# NAE 14:1

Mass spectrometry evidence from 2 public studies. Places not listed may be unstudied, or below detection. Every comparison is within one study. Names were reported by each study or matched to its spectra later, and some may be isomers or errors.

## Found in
• lung (Mus musculus) [1 study]
• liver (Mus musculus) [1 study]
• brain (Mus musculus) [1 study]